# EMC7 – ER membrane protein complex subunit 7 in Gallus gallus

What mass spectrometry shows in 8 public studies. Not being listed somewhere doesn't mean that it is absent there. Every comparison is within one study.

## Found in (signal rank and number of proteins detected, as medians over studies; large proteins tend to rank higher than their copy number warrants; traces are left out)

- chondrogenic micromass culture: rank 1700 of 5900 (1 study)
- bursa of Fabricius (Gallus gallus with Reticuloendotheliosis virus): rank 1800 of 5600 (1 study)
- midbrain: rank 2000 of 5800 (1 study)
- liver: rank 1900 of 5300 (1 study)
- DT40 cells: rank 2200 of 5100 (2 studies, 1900 to 2400)
- brain: rank 3300 of 6300 (1 study)

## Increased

- day 15 vs day 1 of chondrogenic culture, in chondrogenic micromass cultures from chicken embryonic limb bud chondroprogenitor cells: 1.7-fold (n=3)

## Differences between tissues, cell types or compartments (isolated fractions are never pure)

- migrasomes (collagen) vs cell body, in Gallus gallus embryo cells: 3.3-fold higher (n=3)
- migrasomes (trypsin) vs cell body, in Gallus gallus embryo cells: 2.7-fold higher (n=2)